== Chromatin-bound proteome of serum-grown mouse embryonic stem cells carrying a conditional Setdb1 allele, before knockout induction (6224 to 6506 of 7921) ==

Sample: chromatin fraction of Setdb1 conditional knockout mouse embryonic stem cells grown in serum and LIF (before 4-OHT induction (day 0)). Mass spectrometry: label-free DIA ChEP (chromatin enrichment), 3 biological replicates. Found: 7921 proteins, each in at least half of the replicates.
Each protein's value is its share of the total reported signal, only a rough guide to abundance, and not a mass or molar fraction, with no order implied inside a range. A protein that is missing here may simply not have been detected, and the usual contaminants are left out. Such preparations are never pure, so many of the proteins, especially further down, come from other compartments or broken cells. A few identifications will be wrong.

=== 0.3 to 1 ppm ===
RIKEN cDNA 2900026A02 gene (2900026A02Rik); ATP-binding cassette sub-family D member 3 (Abcd3): annotated in: peroxisome; Acyl-coenzyme A thioesterase 8 (Acot8): annotated in: peroxisome; Adenylosuccinate synthetase isozyme 1 (Adss1): annotated in: cytoplasm and membrane; Putative adenosylhomocysteinase 3 (Ahcyl2): annotated in: cytoplasm and microsome; RAC-gamma serine/threonine-protein kinase (Akt3): annotated in: nucleus and cytoplasm; Methylmalonate-semialdehyde/malonate-semialdehyde dehydrogenase [acylating], mitochondrial (Aldh6a1): annotated in: mitochondrion; Alpha-ketoglutarate-dependent dioxygenase alkB homolog 4 (Alkbh4): annotated in: cytoplasm and nucleus; Alpha-ketoglutarate-dependent dioxygenase alkB homolog 7, mitochondrial (Alkbh7): annotated in: mitochondrion; E3 ubiquitin-protein ligase AMFR (Amfr): annotated in: endoplasmic reticulum; Ankyrin repeat domain-containing protein 13A (Ankrd13a): annotated in: cell membrane and late endosome; Ankyrin repeat domain-containing protein 39 (Ankrd39); Ankyrin repeat domain-containing protein 46 (Ankrd46): annotated in: membrane; Anoctamin-6 (Ano6): annotated in: cell membrane; AP-1 complex subunit gamma-like 2 (Ap1g2): annotated in: Golgi and cytoplasmic vesicle membrane; AP-4 complex subunit beta-1 (Ap4b1): annotated in: Golgi; MICOS complex subunit Mic26 (Apoo): annotated in: mitochondrion and endoplasmic reticulum; DCC-interacting protein 13-beta (Appl2): annotated in: early endosome membrane and nucleus; Brefeldin A-inhibited guanine nucleotide-exchange protein 1 (Arfgef1): annotated in: cytoplasm and perinuclear region; Rho GTPase-activating protein 10 (Arhgap10): annotated in: cytoplasm and perinuclear region; Rho GTPase-activating protein 27 (Arhgap27): annotated in: cytoplasm and membrane; Rho GTPase-activating protein 28 (Arhgap28); Rho guanine nucleotide exchange factor 17 (Arhgef17); Rho guanine nucleotide exchange factor 25 (Arhgef25): annotated in: cytoplasm and myofibril; Actin-related protein 2/3 complex subunit 5-like protein (Arpc5l): annotated in: cytoplasm and cytoskeleton; Ankyrin repeat and SOCS box protein 6 (Asb6): annotated in: cytoplasm; V-type proton ATPase 116 kDa subunit a 1 (Atp6v0a1): annotated in: cytoplasmic vesicle and clathrin-coated vesicle membrane; V-type proton ATPase 116 kDa subunit a 2 (Atp6v0a2): annotated in: cell membrane and endosome membrane.
V-type proton ATPase subunit D (Atp6v1d): annotated in: membrane and cytoplasmic vesicle; Expressed sequence AU041133 (AU041133); BAR/IMD domain-containing adapter protein 2-like 1 (Baiap2l1): annotated in: cytoplasm and cytoskeleton; B-cell CLL/lymphoma 9-like protein (Bcl9l): annotated in: nucleus; Bridge-like lipid transfer protein family member 3A (Bltp3a); Biorientation of chromosomes in cell division protein 1 (Bod1): annotated in: cytoplasm and cytoskeleton; Bromodomain testis-specific protein (Brdt): annotated in: nucleus; BTB/POZ domain-containing protein 18 (Btbd18): annotated in: nucleus; C2 calcium-dependent domain containing 5 (C2cd5); Calcium/calmodulin-dependent protein kinase kinase 2 (Camkk2): annotated in: nucleus and cytoplasm; Caspase-6 (Casp6): annotated in: cytoplasm and nucleus; Caspase-7 (Casp7): annotated in: cytoplasm and cytosol; Caspase-8 (Casp8): annotated in: cytoplasm and nucleus; Coiled-coil alpha-helical rod protein 1 (Cchcr1): annotated in: cytoplasm and nucleus; E3 ubiquitin-protein ligase CCNB1IP1 (Ccnb1ip1): annotated in: nucleus and chromosome; Cyclin-Q (Ccnq); Cyclin-Y (Ccny): annotated in: cell membrane; M-phase inducer phosphatase 3 (Cdc25c): annotated in: nucleus; Hsp90 co-chaperone Cdc37-like 1 (Cdc37l1): annotated in: cytoplasm; Cadherin-3 (Cdh3): annotated in: cell membrane; CDP-diacylglycerol--inositol 3-phosphatidyltransferase (Cdipt): annotated in: endoplasmic reticulum and cell membrane; Cilia- and flagella-associated protein 97 (Cfap97); Connector enhancer of kinase suppressor of ras 3 (Cnksr3): annotated in: cytoplasm and apical cell membrane; Coatomer subunit epsilon (Cope): annotated in: cytoplasm and Golgi; Protein disulfide isomerase Creld2 (Creld2): annotated in: endoplasmic reticulum; Cysteine sulfinic acid decarboxylase (Csad); Casein kinase I isoform gamma-1 (Csnk1g1): annotated in: cytoplasm; Cysteine/serine-rich nuclear protein 2 (Csrnp2): annotated in: nucleus.
Cytoplasmic FMR1-interacting protein 2 (Cyfip2): annotated in: cytoplasm and nucleus; Putative ATP-dependent RNA helicase Pl10 (D1Pas1); D-2-hydroxyglutarate dehydrogenase, mitochondrial (D2hgdh): annotated in: mitochondrion; Peroxisomal 2,4-dienoyl-CoA reductase [(3E)-enoyl-CoA-producing] (Decr2): annotated in: peroxisome; Deoxyribose-phosphate aldolase (Dera): annotated in: cytoplasm and cytoplasmic granule; Derlin-1 (Derl1): annotated in: endoplasmic reticulum; Dynamin-1 (Dnm1): annotated in: cell membrane and membrane; Dual specificity protein phosphatase 14 (Dusp14); Dymeclin (Dym): annotated in: cytoplasm and Golgi; Cytoplasmic dynein 2 heavy chain 1 (Dync2h1): annotated in: cytoplasm and cytoskeleton; Dual specificity tyrosine-phosphorylation-regulated kinase 3 (Dyrk3): annotated in: nucleus and cytoplasm; Early endosome antigen 1 (Eea1): annotated in: cytoplasm and early endosome membrane; Endoplasmic reticulum lectin 1 (Erlec1): annotated in: endoplasmic reticulum; Fanconi anemia core complex-associated protein 100 (Faap100): annotated in: nucleus; Fanconi anemia, complementation group E (Fance); F-box and leucine-rich repeat protein 12 (Fbxl12); F-box only protein 6 (Fbxo6): annotated in: cytoplasm; Mitochondrial fission 1 protein (Fis1): annotated in: mitochondrion and peroxisome; FK506-binding protein-like (Fkbpl); Flotillin-1 (Flot1): annotated in: cell membrane and endosome; Forkhead box protein D3 (Foxd3): annotated in: nucleus; Glutaryl-CoA dehydrogenase, mitochondrial (Gcdh): annotated in: mitochondrion; FAD-linked sulfhydryl oxidase ALR (Gfer): annotated in: mitochondrion; Gametogenetin-binding protein 2 (Ggnbp2): annotated in: cytoplasmic vesicle; Gypsy retrotransposon integrase-like protein 1 (Gin1); Transcriptional activator GLI3 (Gli3): annotated in: nucleus and cytoplasm; Zinc finger protein GLIS2 (Glis2): annotated in: nucleus and cytoplasm; Predicted gene 4779 (Gm4779).
Cell surface A33 antigen (Gpa33): annotated in: membrane; Glycerol-3-phosphate acyltransferase 4 (Gpat4): annotated in: endoplasmic reticulum; G-protein coupled receptor-associated sorting protein 1 (Gprasp1): annotated in: cytoplasm; Alanine aminotransferase 2 (Gpt2); GTP-binding protein 2 (Gtpbp2); HAUS augmin-like complex subunit 2 (Haus2): annotated in: cytoplasm and cytoskeleton; HEAT repeat-containing protein 5A (Heatr5a); HECT domain E3 ubiquitin protein ligase 4 (Hectd4); Hypoxia-inducible factor 1-alpha (Hif1a): annotated in: cytoplasm and nucleus; Protein Hikeshi (Hikeshi): annotated in: cytoplasm and cytosol; BLOC-2 complex member HPS5 (Hps5): annotated in: cytoplasm and cytosol; Hydroxysteroid dehydrogenase-like protein 2 (Hsdl2): annotated in: peroxisome and mitochondrion; Centriolar and ciliogenesis-associated protein HYLS1 (Hyls1): annotated in: cytoplasm and cell projection; Intraflagellar transport protein 56 (Ift56): annotated in: cell projection and cilium; Phosphatidylinositide phosphatase SAC2 (Inpp5f): annotated in: membrane and clathrin-coated pit; IQ motif and Sec7 domain 1 (Iqsec1); Interleukin-1 receptor-associated kinase 1 (Irak1): annotated in: cytoplasm and nucleus; Interferon regulatory factor 6 (Irf6): annotated in: nucleus and cytoplasm; Interferon regulatory factor 9 (Irf9); Isochorismatase domain-containing protein 2A (Isoc2a): annotated in: cytoplasm and nucleus; Integrin alpha-3 (Itga3): annotated in: cell membrane and cell projection; Integrin alpha-5 (Itga5): annotated in: cell membrane and cell junction; Transcription factor Jun (Jun): annotated in: nucleus; KN motif and ankyrin repeat domains 1 (Kank1): annotated in: cytoplasm and cell cortex; Bifunctional peptidase and arginyl-hydroxylase JMJD5 (Kdm8): annotated in: nucleus and chromosome; Kinesin-like protein KIF21B (Kif21b): annotated in: cytoplasm and cytoskeleton; Kelch-like protein 40 (Klhl40): annotated in: cytoplasm and myofibril; Lysine-rich coiled-coil protein 1 (Krcc1).
Low density lipoprotein receptor adapter protein 1 (Ldlrap1): annotated in: cytoplasm; Mitochondrial proton/calcium exchanger protein (Letm1): annotated in: mitochondrion; LIM domain kinase 1 (Limk1): annotated in: cytoplasm and nucleus; Lipase maturation factor 2 (Lmf2): annotated in: endoplasmic reticulum; Volume-regulated anion channel subunit LRRC8A (Lrrc8a): annotated in: cell membrane and lysosome; Volume-regulated anion channel subunit LRRC8D (Lrrc8d): annotated in: cell membrane and endoplasmic reticulum; Lipolysis-stimulated lipoprotein receptor (Lsr): annotated in: cell membrane and cell junction; Transcription factor MafK (Mafk): annotated in: nucleus; m-AAA protease-interacting protein 1, mitochondrial (Maip1): annotated in: mitochondrion; Alpha-mannosidase 2 (Man2a1): annotated in: Golgi; Target of rapamycin complex 2 subunit MAPKAP1 (Mapkap1): annotated in: cell membrane and endoplasmic reticulum; E3 ubiquitin-protein ligase MARCHF6 (Marchf6): annotated in: endoplasmic reticulum; MAP/microtubule affinity-regulating kinase 4 (Mark4): annotated in: cytoplasm and cytoskeleton; Malonyl-CoA-acyl carrier protein transacylase, mitochondrial (Mcat): annotated in: mitochondrion; Methylcrotonoyl-CoA carboxylase beta chain, mitochondrial (Mccc2): annotated in: mitochondrion; Midkine (Mdk): annotated in: secreted; Methyltransferase-like 26 (Mettl26); Mitochondrial genome maintenance exonuclease 1 (Mgme1): annotated in: mitochondrion; Misshapen-like kinase 1 (Mink1): annotated in: cytoplasm and postsynaptic density; Muskelin (Mkln1): annotated in: cytoplasm and cytosol; Neprilysin (Mme): annotated in: cell membrane; M-phase-specific PLK1-interacting protein (Mplkip): annotated in: nucleus and cytoplasm; Large ribosomal subunit protein bL27m (Mrpl27): annotated in: mitochondrion; Large ribosomal subunit protein uL30m (Mrpl30): annotated in: mitochondrion; Large ribosomal subunit protein mL40 (Mrpl40): annotated in: mitochondrion; Large ribosomal subunit protein mL41 (Mrpl41): annotated in: mitochondrion; Large ribosomal subunit protein uL29m (Mrpl47): annotated in: mitochondrion; Large ribosomal subunit protein mL48 (Mrpl48): annotated in: mitochondrion.
Large ribosomal subunit protein mL66 (Mrps18a): annotated in: mitochondrion; Small ribosomal subunit protein bS21m (Mrps21): annotated in: mitochondrion; Nicotinate phosphoribosyltransferase (Naprt): annotated in: cytoplasm and cytosol; NADH dehydrogenase [ubiquinone] 1 alpha subcomplex subunit 6 (Ndufa6): annotated in: mitochondrion; NADH dehydrogenase [ubiquinone] 1 alpha subcomplex assembly factor 2 (Ndufaf2): annotated in: mitochondrion; Serine/threonine-protein kinase Nek8 (Nek8): annotated in: cytoplasm and cytoskeleton; Nuclear factor 1 (Nfic); NFU1 iron-sulfur cluster scaffold homolog, mitochondrial (Nfu1): annotated in: mitochondrion and cytoplasm; Neugrin (Ngrn): annotated in: nucleus and secreted; NF-kappa-B inhibitor-interacting Ras-like protein 1 (Nkiras1): annotated in: cytoplasm; Serine/threonine-protein kinase NLK (Nlk): annotated in: nucleus and cytoplasm; Nodal (Nodal): annotated in: secreted; Neurogenic locus notch homolog protein 3 (Notch3): annotated in: cell membrane and nucleus; GTPase NRas (Nras): annotated in: cell membrane and Golgi; Protein FAN (Nsmaf); 5-cytosine rRNA methyltransferase NSUN4 (Nsun4): annotated in: mitochondrion; Oxysterol-binding protein (Osbpl3); Oxysterol-binding protein (Osbpl7); Putative monooxygenase p33MONOX (P33monox): annotated in: cytoplasm; Probable proline--tRNA ligase, mitochondrial (Pars2): annotated in: mitochondrion; Paired box protein Pax-6 (Pax6): annotated in: nucleus and cytoplasm; Phosphatidylcholine transfer protein (Pctp): annotated in: cytoplasm; Programmed cell death protein 2-like (Pdcd2l); Platelet-derived growth factor C (Pdgfc): annotated in: cytoplasm and cytosol; Pyridoxal kinase (Pdxk): annotated in: cytoplasm and cytosol; Phosphatase and actin regulator 4 (Phactr4): annotated in: cytoplasm and cell projection; Sesquipedalian-1 (Pheta1): annotated in: early endosome and recycling endosome; Phosphorylase b kinase gamma catalytic chain, liver/testis isoform (Phkg2).
Phytanoyl-CoA dioxygenase, peroxisomal (Phyh): annotated in: peroxisome; Phytanoyl-CoA hydroxylase-interacting protein-like (Phyhipl); GPI ethanolamine phosphate transferase 2 (Pigg); Cytosolic phospholipase A2 (Pla2g4a): annotated in: cytoplasm and Golgi; 1-phosphatidylinositol 4,5-bisphosphate phosphodiesterase (Plcb4); 1-phosphatidylinositol 4,5-bisphosphate phosphodiesterase delta-3 (Plcd3): annotated in: membrane and cytoplasm; Pleckstrin homology domain-containing family A member 8 (Plekha8): annotated in: Golgi and membrane; DNA-directed RNA polymerase, mitochondrial (Polrmt): annotated in: mitochondrion; Ribonuclease P protein subunit p20 (Pop7): annotated in: nucleus and nucleolus; Periostin (Postn): annotated in: Golgi and secreted; Protection of telomeres protein 1 (Pot1b); Peptidyl-prolyl cis-trans isomerase F, mitochondrial (Ppif): annotated in: mitochondrion; RelA-associated inhibitor (Ppp1r13l): annotated in: cytoplasm and nucleus; Protein phosphatase 1, regulatory subunit 9A (Ppp1r9a); Calcineurin subunit B type 1 (Ppp3r1): annotated in: cytoplasm and cytosol; Mitochondrial ribonuclease P catalytic subunit (Prorp): annotated in: mitochondrion; Pentatricopeptide repeat-containing protein 1, mitochondrial (Ptcd1): annotated in: mitochondrion; Tyrosine-protein phosphatase non-receptor type 9 (Ptpn9): annotated in: cytoplasm; Receptor-type tyrosine-protein phosphatase kappa (Ptprk): annotated in: membrane; Glycogen phosphorylase, liver form (Pygl): annotated in: cytoplasm and cytosol; Protein Njmu-R1 (Q9CYI0); Mitochondrial protein C2orf69 homolog (Q9D9H8): annotated in: mitochondrion; R3H and coiled-coil domain-containing protein 1 (R3hcc1); Ras-related protein Rab-2B (Rab2b): annotated in: cell membrane and endoplasmic reticulum; Ras-related protein Rab-40C (Rab40c): annotated in: cell membrane and cytoplasm; RAP1 GTPase activating protein 2 (Rap1gap2); Ras-related protein Rap-2b (Rap2b): annotated in: recycling endosome membrane; Ras-interacting protein 1 (Rasip1): annotated in: cytoplasm and perinuclear region.
Ribonucleoprotein PTB-binding 2 (Raver2): annotated in: nucleus and cytoplasm; RanBP-type and C3HC4-type zinc finger-containing protein 1 (Rbck1); Probable RNA-binding protein 18 (Rbm18); RNA-binding motif, single-stranded-interacting protein 2 (Rbms2): annotated in: nucleus; Retinol dehydrogenase 13 (Rdh13): annotated in: mitochondrion; Regulatory factor X-associated protein (Rfxap): annotated in: nucleus; Homeobox protein Rhox5 (Rhox5): annotated in: nucleus; Rho family-interacting cell polarization regulator 1 (Ripor1): annotated in: cytoplasm and Golgi; RPA-interacting protein (Rpain): annotated in: nucleus; Mitochondrial mRNA pseudouridine synthase Rpusd3 (Rpusd3): annotated in: mitochondrion; Reticulon-3 (Rtn3): annotated in: endoplasmic reticulum and Golgi; RWD domain-containing protein 1 (Rwdd1); Sphingomyelin synthase-related protein 1 (Samd8): annotated in: endoplasmic reticulum; Sorting and assembly machinery component 50 homolog (Samm50): annotated in: mitochondrion and cytoplasm; Retinoid-inducible serine carboxypeptidase (Scpep1): annotated in: secreted; Signal peptidase complex catalytic subunit SEC11A (Sec11a): annotated in: endoplasmic reticulum; Vesicle-trafficking protein SEC22a (Sec22a): annotated in: endoplasmic reticulum; Protein transport protein Sec24A (Sec24a): annotated in: cytoplasmic vesicle and copii-coated vesicle membrane; Selenocysteine insertion sequence-binding protein 2 (Secisbp2): annotated in: cytoplasm and nucleus; Semaphorin-4B (Sema4b): annotated in: membrane; Sentrin-specific protease 5 (Senp5): annotated in: nucleus and nucleolus; Septin-8 (Septin8): annotated in: cytoplasm and cytoskeleton; R86 (Serpinb9b); Protein SFI1 homolog (Sfi1): annotated in: cytoplasm and cytoskeleton; Secreted frizzled-related protein 1 (Sfrp1): annotated in: secreted; Zinc transporter 6 (Slc30a6): annotated in: Golgi; Y+L amino acid transporter 1 (Slc7a7): annotated in: basolateral cell membrane; Suppressor of cytokine signaling 2 (Socs2): annotated in: cytoplasm.
Superoxide dismutase [Mn], mitochondrial (Sod2): annotated in: mitochondrion; Squalene monooxygenase (Sqle): annotated in: microsome membrane and endoplasmic reticulum; Sulfiredoxin-1 (Srxn1): annotated in: cytoplasm; Microtubule nucleation factor SSNA1 (Ssna1): annotated in: nucleus and cytoplasm; STAM-binding protein (Stambp): annotated in: nucleus and membrane; Serine/threonine-protein kinase 31 (Stk31); Steryl-sulfatase (Sts): annotated in: microsome membrane and endoplasmic reticulum; Syntaxin-16 (Stx16): annotated in: Golgi; Syntaxin-7 (Stx7): annotated in: early endosome membrane; Inactive C-alpha-formylglycine-generating enzyme 2 (Sumf2): annotated in: endoplasmic reticulum; KICSTOR complex protein SZT2 (Szt2): annotated in: lysosome and peroxisome; TGF-beta-activated kinase 1 and MAP3K7-binding protein 1 (Tab1): annotated in: cytoplasm and cytosol; Threonine aspartase 1 (Tasp1); Tax1-binding protein 3 (Tax1bp3): annotated in: cytoplasm and nucleus; TBC1 domain family member 1 (Tbc1d1): annotated in: nucleus; TBC1 domain family, member 22B (Tbc1d22b); TBC1 domain family member 9B (Tbc1d9b): annotated in: membrane; TBCC domain-containing protein 1 (Tbccd1): annotated in: cytoplasm and cytoskeleton; Threonine synthase-like 1 (Thnsl1); Tight junction-associated protein 1 (Tjap1): annotated in: Golgi and cell junction; Transmembrane 9 superfamily member 3 (Tm9sf3): annotated in: membrane; Protein TMED8 (Tmed8); Transmembrane protein 11, mitochondrial (Tmem11): annotated in: mitochondrion; Proton-transporting V-type ATPase complex assembly regulator TMEM9 (Tmem9): annotated in: lysosome and late endosome membrane; Transmembrane protein with metallophosphoesterase domain (Tmppe); Non-receptor tyrosine-protein kinase TNK1 (Tnk1): annotated in: membrane and cytoplasm; Mitochondrial import receptor subunit TOM40 homolog (Tomm40): annotated in: mitochondrion; Tripeptidyl-peptidase 1 (Tpp1): annotated in: lysosome and melanosome.
Taperin (Tprn): annotated in: cell projection and stereocilium; Tumor rejection antigen P815A (Trap1a): annotated in: nucleus; Tripartite motif-containing protein 26 (Trim26): annotated in: cytoplasm and nucleus; Probable tRNA (uracil-O(2)-)-methyltransferase (Trmt44): annotated in: cytoplasm; Mitochondrial tRNA-specific 2-thiouridylase 1 (Trmu): annotated in: mitochondrion; Tuftelin (Tuft1): annotated in: secreted; Ubiquitin-conjugating enzyme E2 J1 (Ube2j1): annotated in: endoplasmic reticulum; Ubiquitin-protein ligase E3B (Ube3b): annotated in: postsynaptic density; Ubiquitin carboxyl-terminal hydrolase 51 (Usp51): annotated in: chromosome; Vesicle-associated membrane protein 7 (Vamp7): annotated in: cytoplasmic vesicle and secretory vesicle membrane; Vang-like protein 2 (Vangl2): annotated in: cell membrane; Vam6/Vps39-like protein (Vps39): annotated in: cytoplasm and lysosome; WD repeat-containing protein 19 (Wdr19): annotated in: cell projection and cilium; WD repeat-containing protein 44 (Wdr44): annotated in: cytoplasm and cytosol; WD repeat-containing protein 7 (Wdr7); Wilms tumor protein homolog (Wt1): annotated in: nucleus and nucleoplasm; E3 ubiquitin-protein ligase XIAP (Xiap): annotated in: cytoplasm and nucleus; Xylulose kinase (Xylb); Ubiquitin thioesterase OTU1 (Yod1): annotated in: cytoplasm; 3'-5' RNA helicase YTHDC2 (Ythdc2): annotated in: cytoplasm and perinuclear region; Zinc finger and BTB domain-containing protein 41 (Zbtb41): annotated in: nucleus; Zinc finger protein 160 (Zfp160); Zinc finger protein 180 (Zfp180); KRAB-containing zinc-finger protein KRAZ1 (Zfp53); Zinc finger protein 563 (Zfp563); Zinc finger protein 994 (Zfp994); Zinc finger RNA binding protein 2 (Zfr2); Zinc finger FYVE domain-containing protein 26 (Zfyve26): annotated in: cytoplasm and cytoskeleton.
Zinc finger protein 768 (Znf768): annotated in: nucleus and chromosome; Zinc finger protein 775 (Znf775): annotated in: nucleus; Zinc finger SCAN domains 29 (Zscan29).